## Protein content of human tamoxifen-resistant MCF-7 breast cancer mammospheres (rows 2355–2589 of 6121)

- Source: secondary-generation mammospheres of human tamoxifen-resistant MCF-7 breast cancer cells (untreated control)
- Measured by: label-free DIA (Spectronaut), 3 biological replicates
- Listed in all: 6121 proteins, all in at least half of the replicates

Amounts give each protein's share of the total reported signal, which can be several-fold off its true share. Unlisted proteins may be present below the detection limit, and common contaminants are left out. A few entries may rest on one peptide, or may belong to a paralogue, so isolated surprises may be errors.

symbol	accession	protein name	abundance (ppm)
IFT27	Q9BW83	Intraflagellar transport protein 27 homolog	50
SRA1	Q9HD15	Steroid receptor RNA activator 1	50
GPN1	Q9HCN4	GPN-loop GTPase 1	50
MRPL32	Q9BYC8	Large ribosomal subunit protein bL32m	50
TMEM177	Q53S58	Transmembrane protein 177	50
ZC3HC1	Q86WB0	Zinc finger C3HC-type protein 1	50
ERAP1	Q9NZ08	Endoplasmic reticulum aminopeptidase 1	50
IFI16/PYHIN1	Q16666	Gamma-interferon-inducible protein 16	50
BAG5	Q9UL15	BAG family molecular chaperone regulator 5	50
METTL1	Q9UBP6	tRNA (guanine-N(7)-)-methyltransferase	50
BRD3	Q15059	Bromodomain-containing protein 3	50
RNF20	Q5VTR2	E3 ubiquitin-protein ligase BRE1A	50
DFFA	O00273	DNA fragmentation factor subunit alpha	50
SNCB	Q16143	Beta-synuclein	50
CAP2	P40123	Adenylyl cyclase-associated protein 2	50
MCAT	Q8IVS2	Malonyl-CoA-acyl carrier protein transacylase, mitochondrial	50
SNX24	Q9Y343	Sorting nexin-24	50
BOLA3	Q53S33	BolA-like protein 3	50
PDCD11	Q14690	Protein RRP5 homolog	49
RNASEH2A	O75792	Ribonuclease H2 subunit A	49
VAC14	Q08AM6	Protein VAC14 homolog	49
SF1	A0A7P0T9U7	Splicing factor 1	49
SYTL1	Q8IYJ3	Synaptotagmin-like protein 1	49
TMEM141	Q96I45	Transmembrane protein 141	49
ADGRG1	Q9Y653	Adhesion G-protein coupled receptor G1	49
NUP188	Q5SRE5	Nucleoporin NUP188	49
NDFIP1	Q9BT67	NEDD4 family-interacting protein 1	49
PARP4	Q9UKK3	Protein mono-ADP-ribosyltransferase PARP4	49
ZNF217	O75362	Zinc finger protein 217	49
HP1BP3	Q5SSJ5	Heterochromatin protein 1-binding protein 3	49
SRPK2	P78362	SRSF protein kinase 2	49
GYG1	P46976	Glycogenin-1	49
ZNF428	Q96B54	Zinc finger protein 428	49
PDZK1	Q5T2W1	Na(+)/H(+) exchange regulatory cofactor NHE-RF3	49
VWDE	Q8N2E2	von Willebrand factor D and EGF domain-containing protein	49
STX4	Q12846	Syntaxin-4	49
SLC17A5	Q9NRA2	Sialin	49
GCC1	Q96CN9	GRIP and coiled-coil domain-containing protein 1	49
CHID1	Q9BWS9	Chitinase domain-containing protein 1	49
AHCTF1	Q8WYP5	Protein ELYS	49
KIFC1	Q9BW19	Kinesin-like protein KIFC1	49
YTHDC1	Q96MU7	YTH domain-containing protein 1	49
BOD1	Q96IK1	Biorientation of chromosomes in cell division protein 1	49
COX7C	P15954	Cytochrome c oxidase subunit 7C, mitochondrial	49
GINS2	Q9Y248	DNA replication complex GINS protein PSF2	49
CD276	Q5ZPR3	CD276 antigen	49
STMN3	Q9NZ72	Stathmin-3	49
NDC1	Q9BTX1	Nucleoporin NDC1	49
ERLIN1	O75477	Erlin-1	49
ZPR1	O75312	Zinc finger protein ZPR1	48
PIEZO1	Q92508	Piezo-type mechanosensitive ion channel component 1	48
RBMS1/RBMS3	P29558	RNA-binding motif, single-stranded-interacting protein 1	48
MUC5B	Q9HC84	Mucin-5B	48
SDAD1	Q9NVU7	Protein SDA1 homolog	48
RFK	Q969G6	Riboflavin kinase	48
PRNP	P04156	Major prion protein	48
NEK7	Q8TDX7	Serine/threonine-protein kinase Nek7	48
PHKA2	P46019	Phosphorylase b kinase regulatory subunit alpha, liver isoform	48
TMEM11	P17152	Transmembrane protein 11, mitochondrial	48
CPSF7	Q8N684	Cleavage and polyadenylation specificity factor subunit 7	48
RAD1	O60671	Cell cycle checkpoint protein RAD1	48
DRG2	P55039	Developmentally-regulated GTP-binding protein 2	48
RNF126	Q9BV68	E3 ubiquitin-protein ligase RNF126	48
RABAC1	Q9UI14	Prenylated Rab acceptor protein 1	48
OVCA2	Q8WZ82	Esterase OVCA2	48
PRKACA	K7ENJ5	cAMP-dependent protein kinase catalytic subunit alpha	48
PYGO2	Q9BRQ0	Pygopus homolog 2	48
PLRG1	O43660	Pleiotropic regulator 1	48
NACA	E9PAV3	Nascent polypeptide-associated complex subunit alpha, muscle-specific form	48
PALLD	Q8WX93	Palladin	48
RAVER1	A0A087WZ13	Ribonucleoprotein PTB-binding 1	48
TADA2B	Q86TJ2	Transcriptional adapter 2-beta	48
MAT2B	Q9NZL9	Methionine adenosyltransferase 2 subunit beta	48
CNNM3	Q8NE01	Metal transporter CNNM3	48
TMLHE	Q9NVH6	Trimethyllysine dioxygenase, mitochondrial	48
MBD3	O95983	Methyl-CpG-binding domain protein 3	48
MRPS25	P82663	Small ribosomal subunit protein mS25	48
PBK	Q96KB5	Lymphokine-activated killer T-cell-originated protein kinase	48
MPZL1	O95297	Myelin protein zero-like protein 1	48
PIK3R1	P27986	Phosphatidylinositol 3-kinase regulatory subunit alpha	48
TANC1	Q9C0D5	Protein TANC1	48
CCDC25	Q86WR0	Coiled-coil domain-containing protein 25	48
SQOR	Q9Y6N5	Sulfide:quinone oxidoreductase, mitochondrial	48
STK38	Q15208	Serine/threonine-protein kinase 38	48
TRMT61A	Q96FX7	tRNA (adenine(58)-N(1))-methyltransferase catalytic subunit TRMT61A	47
CTU1	Q7Z7A3	Cytoplasmic tRNA 2-thiolation protein 1	47
AGPAT3	Q9NRZ7	1-acyl-sn-glycerol-3-phosphate acyltransferase gamma	47
DTWD2	Q8NBA8	tRNA-uridine aminocarboxypropyltransferase 2	47
RPS6KA1	Q15418	Ribosomal protein S6 kinase alpha-1	47
LIG3	P49916	DNA ligase 3	47
BABAM2	Q9NXR7	BRISC and BRCA1-A complex member 2	47
ZFR	Q96KR1	Zinc finger RNA-binding protein	47
CHD8	A0A2R8YFI9	Chromodomain-helicase-DNA-binding protein 8	47
POLR2L	P62875	DNA-directed RNA polymerases I, II, and III subunit RPABC5	47
MAP2K2	P36507	Dual specificity mitogen-activated protein kinase kinase 2	47
METTL3	Q86U44	N(6)-adenosine-methyltransferase catalytic subunit METTL3	47
KDSR	Q06136	3-ketodihydrosphingosine reductase	47
PRC1	O43663	Protein regulator of cytokinesis 1	47
EIF2B3	Q9NR50	Translation initiation factor eIF2B subunit gamma	47
POLR1A	O95602	DNA-directed RNA polymerase I subunit RPA1	47
EIF4G3	O43432	Eukaryotic translation initiation factor 4 gamma 3	47
WDR44	Q5JSH3	WD repeat-containing protein 44	47
RIMOC1	A6NDU8	RAB7A-interacting MON1-CCZ1 complex subunit 1	47
DPCD	Q9BVM2	Protein DPCD	47
USP31	Q70CQ4	Ubiquitin carboxyl-terminal hydrolase 31	46
C17orf75	Q9HAS0	Protein Njmu-R1	46
RAB43	Q86YS6	Ras-related protein Rab-43	46
TTF2	Q9UNY4	Transcription termination factor 2	46
COA7	Q96BR5	Cytochrome c oxidase assembly factor 7	46
GINS4	Q9BRT9	DNA replication complex GINS protein SLD5	46
DNAH2	Q9P225	Dynein axonemal heavy chain 2	46
RPF2	Q9H7B2	Ribosome production factor 2 homolog	46
DZIP3	Q86Y13	E3 ubiquitin-protein ligase DZIP3	46
GSTM4	Q03013	Glutathione S-transferase Mu 4	46
CAMSAP3	Q9P1Y5	Calmodulin-regulated spectrin-associated protein 3	46
HSD17B7	P56937	3-keto-steroid reductase/17-beta-hydroxysteroid dehydrogenase 7	46
RAB9A	P51151	Ras-related protein Rab-9A	46
CWC15	Q9P013	Spliceosome-associated protein CWC15 homolog	46
NDUFA7	O95182	NADH dehydrogenase [ubiquinone] 1 alpha subcomplex subunit 7	46
QSOX1	O00391	Sulfhydryl oxidase 1	46
FAM120B	Q96EK7	Constitutive coactivator of peroxisome proliferator-activated receptor gamma	46
ATP2C1	P98194	Calcium-transporting ATPase type 2C member 1	46
HSP90AB4P	Q58FF6	Putative heat shock protein HSP 90-beta 4	46
BTD	P43251	Biotinidase	46
STRIP1	Q5VSL9	Striatin-interacting protein 1	46
FBXW10	Q5XX13	F-box/WD repeat-containing protein 10	46
DTD2	Q96FN9	D-aminoacyl-tRNA deacylase 2	46
BMS1	Q14692	Ribosome biogenesis protein BMS1 homolog	46
PLBD1	Q6P4A8	Phospholipase B-like 1	46
GCLM	P48507	Glutamate--cysteine ligase regulatory subunit	46
MAOA	P21397	Amine oxidase [flavin-containing] A	46
ARID2	Q68CP9	AT-rich interactive domain-containing protein 2	46
CYB561D2	O14569	Transmembrane reductase CYB561D2	46
HMGA1	P17096	High mobility group protein HMG-I/HMG-Y	46
KCTD15	Q96SI1	BTB/POZ domain-containing protein KCTD15	46
RAB3GAP1	Q15042	Rab3 GTPase-activating protein catalytic subunit	46
UNG	P13051	Uracil-DNA glycosylase	46
SQLE	Q14534	Squalene monooxygenase	46
LZIC	Q8WZA0	Protein LZIC	46
SOD2	P04179	Superoxide dismutase [Mn], mitochondrial	46
AP1G2	O75843	AP-1 complex subunit gamma-like 2	46
NECAP1	Q8NC96	Adaptin ear-binding coat-associated protein 1	46
SLC30A7	Q8NEW0	Zinc transporter 7	46
LIMS1	C9JF46	LIM and senescent cell antigen-like-containing domain protein 1	46
SPAG7	O75391	Sperm-associated antigen 7	46
DYNLT1	P63172	Dynein light chain Tctex-type 1	46
KDM2A	Q9Y2K7	Lysine-specific demethylase 2A	46
ACYP1	P07311	Acylphosphatase-1	45
TCF25	Q9BQ70	Ribosome quality control complex subunit TCF25	45
VASN	Q6EMK4	Vasorin	45
CEBPE	Q15744	CCAAT/enhancer-binding protein epsilon	45
PHKG2	P15735	Phosphorylase b kinase gamma catalytic chain, liver/testis isoform	45
CUL5	Q93034	Cullin-5	45
GLT8D1	Q68CQ7	Glycosyltransferase 8 domain-containing protein 1	45
SNF8	Q96H20	Vacuolar-sorting protein SNF8	45
STX16	O14662	Syntaxin-16	45
POGLUT3	Q7Z4H8	Protein O-glucosyltransferase 3	45
RTCA	O00442	RNA 3'-terminal phosphate cyclase	45
NME2P1	O60361	Putative nucleoside diphosphate kinase	45
COPS7A	Q9UBW8	COP9 signalosome complex subunit 7a	45
SUSD2	Q9UGT4	Sushi domain-containing protein 2	45
MFAP1	P55081	Microfibrillar-associated protein 1	45
GNA11	P29992	Guanine nucleotide-binding protein subunit alpha-11	45
ATP2B4	P23634	Plasma membrane calcium-transporting ATPase 4	45
ANKEF1	Q9NU02	Ankyrin repeat and EF-hand domain-containing protein 1	45
PXDN	Q92626	Peroxidasin homolog	45
SIRT5	Q9NXA8	NAD-dependent protein deacylase sirtuin-5, mitochondrial	45
RIF1	Q5UIP0	Telomere-associated protein RIF1	45
PIP4P1	Q86T03	Type 1 phosphatidylinositol 4,5-bisphosphate 4-phosphatase	45
FNBP4	Q8N3X1	Formin-binding protein 4	45
MDC1	Q14676	Mediator of DNA damage checkpoint protein 1	45
NOPCHAP1	Q8N5I9	NOP protein chaperone 1	45
SEC14L2	O76054	SEC14-like protein 2	45
WDR45B	Q5MNZ6	WD repeat domain phosphoinositide-interacting protein 3	45
NADK2	Q4G0N4	NAD kinase 2, mitochondrial	45
ZNF593	O00488	Zinc finger protein 593	45
EP400P1	Q6ZTU2	Putative EP400-like protein	45
ECE1	P42892	Endothelin-converting enzyme 1	45
DENR	O43583	Density-regulated protein	45
CREB3L4	Q8TEY5	Cyclic AMP-responsive element-binding protein 3-like protein 4	45
APPL2	Q8NEU8	DCC-interacting protein 13-beta	44
ARFIP2	P53365	Arfaptin-2	44
BBLN	Q9BUW7	Bublin coiled-coil protein	44
TMX4	Q9H1E5	Thioredoxin-related transmembrane protein 4	44
PRPSAP1	Q14558	Phosphoribosyl pyrophosphate synthase-associated protein 1	44
ASB9	Q96DX5	Ankyrin repeat and SOCS box protein 9	44
DDX47	Q9H0S4	Probable ATP-dependent RNA helicase DDX47	44
STX3	Q13277	Syntaxin-3	44
DNPEP	F8WAN0	Aspartyl aminopeptidase	44
MEAF6	Q9HAF1	Chromatin modification-related protein MEAF6	44
RANBP9	Q96S59	Ran-binding protein 9	44
SMG9	Q9H0W8	Nonsense-mediated mRNA decay factor SMG9	44
NARS2	Q96I59	Asparaginyl-tRNA synthetase	44
PPFIBP1	F5GZP6	Liprin-beta-1	44
TMEM106B	Q9NUM4	Transmembrane protein 106B	44
LRRC57	Q8N9N7	Leucine-rich repeat-containing protein 57	44
SUPT6H	Q7KZ85	Transcription elongation factor SPT6	44
MED23	Q9ULK4	Mediator of RNA polymerase II transcription subunit 23	44
SPATS2	Q86XZ4	Spermatogenesis-associated serine-rich protein 2	44
UBE2B	P63146	Ubiquitin-conjugating enzyme E2 B	44
FASTKD2	Q9NYY8	FAST kinase domain-containing protein 2, mitochondrial	44
FXR2	P51116	RNA-binding protein FXR2	44
AKAP8	O43823	A-kinase anchor protein 8	44
SFXN3	Q9BWM7	Sideroflexin-3	44
UBE2J1	Q9Y385	Ubiquitin-conjugating enzyme E2 J1	44
TRMT1	Q9NXH9	tRNA (guanine(26)-N(2))-dimethyltransferase	44
WDR70	Q9NW82	WD repeat-containing protein 70	44
CLP1	Q92989	Polyribonucleotide 5'-hydroxyl-kinase Clp1	44
MARCKS	P29966	Myristoylated alanine-rich C-kinase substrate	44
DNAJC15	Q9Y5T4	DnaJ homolog subfamily C member 15	44
NT5C2	P49902	Cytosolic purine 5'-nucleotidase	44
SDSL	Q96GA7	Serine dehydratase-like	44
ENAH	Q8N8S7	Protein enabled homolog	44
WDR48	Q8TAF3	WD repeat-containing protein 48	44
SLC39A1	Q9NY26	Zinc transporter ZIP1	43
SUOX	P51687	Sulfite oxidase, mitochondrial	43
NOP56	O00567	Nucleolar protein 56	43
SUMO3	P55854	Small ubiquitin-related modifier 3	43
DCAF16	Q9NXF7	DDB1- and CUL4-associated factor 16	43
RASA1	P20936	Ras GTPase-activating protein 1	43
RIOX1	Q9H6W3	Ribosomal oxygenase 1	43
YBX2	Q9Y2T7	Y-box-binding protein 2	43
TMEM209	Q96SK2	Transmembrane protein 209	43
TMEM254	Q8TBM7	Transmembrane protein 254	43
EXD2	Q9NVH0	Exonuclease 3'-5' domain-containing protein 2	43
RUFY1	Q96T51	RUN and FYVE domain-containing protein 1	43
WARS2	Q9UGM6	Tryptophan--tRNA ligase, mitochondrial	43
ITGB6	P18564	Integrin beta-6	43
RPUSD3	Q6P087	Mitochondrial mRNA pseudouridine synthase RPUSD3	43
PCBD2	Q9H0N5	Pterin-4-alpha-carbinolamine dehydratase 2	43
WDR43	Q15061	WD repeat-containing protein 43	43
TIMM22	Q9Y584	Mitochondrial import inner membrane translocase subunit Tim22	43
FOXA1	P55317	Hepatocyte nuclear factor 3-alpha	43
TPBG	Q13641	Trophoblast glycoprotein	43
POLR2B	P30876	DNA-directed RNA polymerase II subunit RPB2	43